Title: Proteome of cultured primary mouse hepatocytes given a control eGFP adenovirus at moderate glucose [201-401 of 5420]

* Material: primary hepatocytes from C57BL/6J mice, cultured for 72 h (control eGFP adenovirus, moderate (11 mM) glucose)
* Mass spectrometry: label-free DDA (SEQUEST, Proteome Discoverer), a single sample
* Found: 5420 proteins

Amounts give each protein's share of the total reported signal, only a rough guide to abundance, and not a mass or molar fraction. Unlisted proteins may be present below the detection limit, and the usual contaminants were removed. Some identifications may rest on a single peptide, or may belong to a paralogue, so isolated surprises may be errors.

gene	protein_name	abundance (ppm)
Tcp1	T-complex protein 1 subunit alpha	830
Ftcd	Formimidoyltransferase-cyclodeaminase	820
Fth1	Ferritin heavy chain	820
Ak2	Adenylate kinase 2, mitochondrial	810
Idh2	Isocitrate dehydrogenase [NADP], mitochondrial	800
Ddt	D-dopachrome decarboxylase	800
Csad	Cysteine sulfinic acid decarboxylase	790
Pabpc1	Polyadenylate-binding protein 1	790
Cpt2	Carnitine O-palmitoyltransferase 2, mitochondrial	790
Nudt7	Peroxisomal coenzyme A diphosphatase NUDT7	790
Aldh9a1	4-trimethylaminobutyraldehyde dehydrogenase	780
Atp5f1c	ATP synthase F(1) complex subunit gamma, mitochondrial	780
Oat	Ornithine aminotransferase, mitochondrial	780
Dlst	Dihydrolipoyllysine-residue succinyltransferase component of 2-oxoglutarate dehydrogenase complex, mitochondrial	770
Rpl7a	Large ribosomal subunit protein eL8	770
Aldh8a1	2-aminomuconic semialdehyde dehydrogenase	760
Mttp	Microsomal triglyceride transfer protein large subunit	760
Alb	Albumin	760
Hal	Histidine ammonia-lyase	750
H2ac11	Histone H2A type 1-G	750
Akr1c13	Aldo-keto reductase family 1 member C13	750
Rpl6	Large ribosomal subunit protein eL6	740
Gpi	Glucose-6-phosphate isomerase	740
Ppa1	Inorganic pyrophosphatase	740
Rpl3	Large ribosomal subunit protein uL3	740
Slc25a3	Solute carrier family 25 member 3	740
Pfn1	Profilin-1	730
Rpl5	Large ribosomal subunit protein uL18	730
Ugdh	UDP-glucose 6-dehydrogenase	730
Gstz1	Maleylacetoacetate isomerase	720
Acadvl	Very long-chain specific acyl-CoA dehydrogenase, mitochondrial	720
Ugt1a9	UDP-glucuronosyltransferase 1A9	720
Rpl8	Large ribosomal subunit protein uL2	710
Slc27a2	Long-chain fatty acid transport protein 2	710
Gm4952	Glycine N-acyltransferase-like protein	700
Abat	4-aminobutyrate aminotransferase, mitochondrial	700
Mthfd1	C-1-tetrahydrofolate synthase, cytoplasmic	700
Sdhb	Succinate dehydrogenase [ubiquinone] iron-sulfur subunit, mitochondrial	690
Cyc1	Cytochrome c1, heme protein, mitochondrial	690
Acads	Short-chain specific acyl-CoA dehydrogenase, mitochondrial	690
Cstb	Cystatin-B	680
Comt	Catechol O-methyltransferase	680
Rdx	Radixin	680
Hnrnpu	Heterogeneous nuclear ribonucleoprotein U	680
Eif5a	Eukaryotic translation initiation factor 5A-1	680
Cotl1	Coactosin-like protein	680
Akr1a1	Aldo-keto reductase family 1 member A1	670
Rpl17	Large ribosomal subunit protein uL22	670
Rps10	Small ribosomal subunit protein eS10	670
Mat1a	S-adenosylmethionine synthase isoform type-1	670
Hsd11b1	11-beta-hydroxysteroid dehydrogenase 1	670
Ugt1a1	UDP-glucuronosyltransferase 1A1	670
Rpl15	Large ribosomal subunit protein eL15	660
Slc27a5	Long-chain fatty acid transport protein 5	660
Keg1	Glycine N-acyltransferase-like protein Keg1	660
Akr1c14	3-alpha-hydroxysteroid dehydrogenase type 1	660
Hspa4	Heat shock 70 kDa protein 4	660
Acsl5	Long-chain-fatty-acid--CoA ligase 5	660
Cox6c	Cytochrome c oxidase subunit 6C	660
Haao	3-hydroxyanthranilate 3,4-dioxygenase	650
Hnrnpa2b1	Heterogeneous nuclear ribonucleoprotein A2/B1	640
Mtarc2	Mitochondrial amidoxime reducing component 2	630
Myl6	Myosin light polypeptide 6	630
Tuba1c	Tubulin alpha-1C chain	630
Grhpr	Glyoxylate reductase/hydroxypyruvate reductase	630
Tpm3	Tropomyosin 3, gamma	630
Pipox	Peroxisomal sarcosine oxidase	620
Hsd17b10	3-hydroxyacyl-CoA dehydrogenase type-2	620
Tufm	Elongation factor Tu, mitochondrial	610
Rps15a	Small ribosomal subunit protein uS8	610
Rps17	Small ribosomal subunit protein eS17	610
Rps19	Small ribosomal subunit protein eS19	600
Suclg1	Succinate--CoA ligase [ADP/GDP-forming] subunit alpha, mitochondrial	600
Cyp2a12	Cytochrome P450 2A12	600
Iqgap2	Ras GTPase-activating-like protein IQGAP2	600
Trap1	Heat shock protein 75 kDa, mitochondrial	600
Ogdh	2-oxoglutarate dehydrogenase complex component E1	590
Snd1	Staphylococcal nuclease domain-containing protein 1	590
Hgd	Homogentisate 1,2-dioxygenase	590
Pdia4	Protein disulfide-isomerase A4	590
Cct5	T-complex protein 1 subunit epsilon	580
Rps9	Small ribosomal subunit protein uS4	580
Sptan1	Spectrin alpha chain, non-erythrocytic 1	580
Sucla2	Succinate--CoA ligase [ADP-forming] subunit beta, mitochondrial	570
Rpn1	Dolichyl-diphosphooligosaccharide--protein glycosyltransferase subunit 1	570
Dars1	Aspartate--tRNA ligase, cytoplasmic	570
Agl	Glycogen debranching enzyme	570
Eef1g	Elongation factor 1-gamma	560
Prdx3	Thioredoxin-dependent peroxide reductase, mitochondrial	560
Tpt1	Translationally-controlled tumor protein	560
Dstn	Destrin	560
Rps7	Small ribosomal subunit protein eS7	560
Rpl7	Large ribosomal subunit protein uL30	550
Eci1	Enoyl-CoA delta isomerase 1, mitochondrial	550
Hoga1	4-hydroxy-2-oxoglutarate aldolase, mitochondrial	550
Hibch	3-hydroxyisobutyryl-CoA hydrolase, mitochondrial	550
Ndufv1	NADH dehydrogenase [ubiquinone] flavoprotein 1, mitochondrial	550
Rps12	40S ribosomal protein S12	540
Fh	Fumarate hydratase, mitochondrial	540
Sult1a1	Sulfotransferase	540
Dld	Dihydrolipoyl dehydrogenase, mitochondrial	540
Cyp2d10	Cytochrome P450 2D10	540
Ugt2b36	UDP-glucuronosyltransferase	530
Lonp1	Lon protease homolog, mitochondrial	530
Ywhaz	14-3-3 protein zeta/delta	530
Aldh1b1	Aldehyde dehydrogenase X, mitochondrial	530
Fn1	Fibronectin	530
Maob	Amine oxidase [flavin-containing] B	530
Canx	Calnexin	530
H1-3	Histone H1.3	530
Rps8	Small ribosomal subunit protein eS8	520
Ak3	GTP:AMP phosphotransferase AK3, mitochondrial	520
Me1	NADP-dependent malic enzyme	520
Dhrs4	Dehydrogenase/reductase SDR family member 4	520
Amdhd1	Probable imidazolonepropionase	520
Pnp	Purine nucleoside phosphorylase	520
Acox2	Peroxisomal acyl-coenzyme A oxidase 2	510
Eppk1	Epiplakin	510
Cyp2d9	Cytochrome P450 2D9	510
Rps2	Small ribosomal subunit protein uS5	510
Actn1	Alpha-actinin-1	510
Rpl10a	Ribosomal protein	510
Cox6b1	Cytochrome c oxidase subunit 6B1	510
Rpsa	Small ribosomal subunit protein uS2	510
Pdha1	Pyruvate dehydrogenase E1 component subunit alpha, somatic form, mitochondrial	510
Acly	ATP-citrate synthase	510
Immt	MICOS complex subunit Mic60	500
Rplp0	Large ribosomal subunit protein uL10	500
Ganab	Neutral alpha-glucosidase AB	500
Urah	5-hydroxyisourate hydrolase	500
Dsp	Desmoplakin	490
Cth	Cystathionine gamma-lyase	490
Pcca	Propionyl-CoA carboxylase alpha chain, mitochondrial	490
Lrpprc	Leucine-rich PPR motif-containing protein, mitochondrial	490
Tf	Serotransferrin	490
Cct8	T-complex protein 1 subunit theta	490
Atp5pb	ATP synthase peripheral stalk subunit b, mitochondrial	490
Rpl24	Large ribosomal subunit protein eL24	480
Hint1	Adenosine 5'-monophosphoramidase HINT1	480
Pdia6	Protein disulfide-isomerase A6	480
Rpl13	Large ribosomal subunit protein eL13	480
Copa	Coatomer subunit alpha	480
Gpt	Alanine aminotransferase 1	470
Rps5	Small ribosomal subunit protein uS7	470
Cndp2	Cytosolic non-specific dipeptidase	470
Wdr1	WD repeat-containing protein 1	470
Chdh	Choline dehydrogenase, mitochondrial	470
Sult2a8	Sulfotransferase 2A8	460
Dpys	Dihydropyrimidinase	460
Rrbp1	Ribosome-binding protein 1	460
Atp1a1	Sodium/potassium-transporting ATPase subunit alpha-1	460
Akr1d1	Aldo-keto reductase family 1 member D1	460
Ces1	Liver carboxylesterase 1	460
Ndufs2	NADH dehydrogenase [ubiquinone] iron-sulfur protein 2, mitochondrial	460
Ndrg2	Protein NDRG2	460
Eprs1	Bifunctional glutamate/proline--tRNA ligase	450
Agxt2	Alanine--glyoxylate aminotransferase 2, mitochondrial	450
Hspb1	Heat shock protein beta-1	450
Lmna	Prelamin-A/C	450
Lrrc59	Leucine-rich repeat-containing protein 59	450
Ugt2a3	UDP-glucuronosyltransferase 2A3	450
Ddx3x	ATP-dependent RNA helicase DDX3X	440
Baat	Bile acid-CoA:amino acid N-acyltransferase	440
Dlat	Dihydrolipoyllysine-residue acetyltransferase component of pyruvate dehydrogenase complex, mitochondrial	440
Mat2a	S-adenosylmethionine synthase isoform type-2	440
Gldc	Glycine dehydrogenase (decarboxylating), mitochondrial	440
Hmgcl	Hydroxymethylglutaryl-CoA lyase, mitochondrial	440
Arhgdia	Rho GDP-dissociation inhibitor 1	440
Hnrnpa3	Heterogeneous nuclear ribonucleoprotein A3	430
Rpl12	Large ribosomal subunit protein uL11	430
Anxa7	Annexin	430
Pgd	6-phosphogluconate dehydrogenase, decarboxylating	430
Plec	Plectin	430
Ugt2b34	UDP-glucuronosyltransferase	430
Uba1	Ubiquitin-like modifier-activating enzyme 1	430
Pls3	Plastin-3	430
Uqcrb	Cytochrome b-c1 complex subunit 7	430
Vim	Vimentin	430
Bphl	Serine hydrolase BPHL	430
Q91V76	Ester hydrolase C11orf54 homolog	420
Hao1	2-Hydroxyacid oxidase 1	420
Mup22	Major urinary protein 1	420
Mccc1	Methylcrotonoyl-CoA carboxylase subunit alpha, mitochondrial	410
Slc25a15	Mitochondrial ornithine transporter 1	410
Kmo	Kynurenine 3-monooxygenase	410
Slc25a20	Mitochondrial carnitine/acylcarnitine carrier protein	410
Gbe1	1,4-alpha-glucan-branching enzyme	410
Pecr	Peroxisomal trans-2-enoyl-CoA reductase	410
Clu	Clusterin	410
Ndufa9	NADH dehydrogenase [ubiquinone] 1 alpha subcomplex subunit 9, mitochondrial	410
Gars1	Glycine--tRNA ligase	410
Ahnak	AHNAK nucleoprotein	410
Hbb-bs	Beta-globin	410
Rnh1	Ribonuclease inhibitor	400
Cct3	T-complex protein 1 subunit gamma	400
Npm1	Nucleophosmin	400
Taldo1	Transaldolase	400
Mrps23	Small ribosomal subunit protein mS23	400
Rps11	Small ribosomal subunit protein uS17	400
Hibadh	3-hydroxyisobutyrate dehydrogenase, mitochondrial	400
Pdhb	Pyruvate dehydrogenase E1 component subunit beta, mitochondrial	400